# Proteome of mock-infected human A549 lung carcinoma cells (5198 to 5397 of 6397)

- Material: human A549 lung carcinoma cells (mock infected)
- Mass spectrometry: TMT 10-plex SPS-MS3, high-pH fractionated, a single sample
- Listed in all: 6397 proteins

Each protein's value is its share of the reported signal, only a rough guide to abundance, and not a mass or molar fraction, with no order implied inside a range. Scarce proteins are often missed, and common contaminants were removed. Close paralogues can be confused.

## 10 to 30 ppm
- ABCA3
- ABHD4
- ACYP2
- AGPAT2
- ALKBH4
- ANGEL2
- APOBEC3C
- ARFGEF3
- ARHGEF10L
- ARMCX5
- ATG101
- ATP1A3
- B3GALT6
- BAD
- BRD1
- C1RL
- CA2
- CALB2
- CAMK1D
- CASP10
- CCNL2
- CCP110
- CDR2L
- CES1
- CHFR
- CHMP4C
- CLCN3
- CLEC16A
- CLIC5
- CNOT8
- COL6A1
- COMTD1
- COQ6
- COX19
- CRELD2
- DCBLD1
- DDA1
- DNA2
- DUSP11
- DYNC2I2
- DYNC2LI1
- EAF1
- EEF1D
- ERBB2
- EVL
- F2RL1
- FAM117B
- FAM120C
- FANCA
- FBXO6
- FCF1
- FCGRT
- FEZ2
- FLT3
- FOXJ3
- FRA10AC1
- FSD1
- GFOD2
- GGNBP2
- GKAP1
- GLUD2
- GNA12
- GNG11
- GPAM
- GPN2
- GPS1
- GPT2
- GRB14
- HIRA
- HMGN3
- HYKK
- INPP5F
- IRAK4
- ITM2C
- KAT2A
- KBTBD4
- KDM4A
- KDM5D
- KIF18B
- KLHDC2
- LATS1
- LIAT1
- LSM8
- MAP9
- MAPKAP1
- MARCHF6
- MAX
- MB21D2
- MBLAC2
- MCEE
- ME3
- MFHAS1
- MGAT5
- MICALL2
- MICB
- MIEN1
- MINK1
- MLLT11
- MMP7
- MPRIP
- MRPL18
- MRPL57
- MRPS21
- MT-CYB
- MTNAP1
- MTO1
- MTR
- NEMP1
- NR2C2AP
- OPHN1
- OSBPL10
- PARP12
- PCTP
- PDF
- PDXP
- PEDS1
- PGAP4
- PGS1
- PIGX
- PLEKHF2
- PLSCR1
- PLSCR3
- PNKD
- POLK
- POLR2M
- POMGNT1
- PPFIA2
- PPIC
- PPP1R11
- PPP1R12B
- PPP1R37
- PPP2R2D
- PRKCZ
- PRPF39
- PSEN1
- PSMB8
- PSMG3
- PTGES
- PUM1
- PWWP4
- PXK
- PYGO2
- RAB23
- RBX1
- RC3H2
- RFT1
- RMI2
- RMND1
- RMND5A
- RNF34
- RPAP2
- RPL26L1
- RPL36AL
- RWDD4
- SDHAF3
- SERINC1
- SH3BP5L
- SLC12A9
- SLC20A1
- SLC35E3
- SNIP1
- SORT1
- SPTA1
- STARD3NL
- STEAP1
- STK38L
- TBC1D22B
- TLCD4
- TMEM135
- TMEM17
- TMEM179B
- TMEM87B
- TNFAIP1
- TONSL
- TPPP3
- TRAPPC6B
- TRIM21
- TRIM65
- TSC2
- TSTD2
- TTC39C
- TTC9C
- UBE2B
- UBE2G2
- UBTD2
- UGT1A9
- USF1
- VPS72
- WDR13
- WIPF1
- YIPF1
- ZDHHC7
- ZFAND1
- ZFAND3
- ZFTRAF1
- ZNF146
- ZNF248
- ZNF280C
- ZNF518B
- ZNF687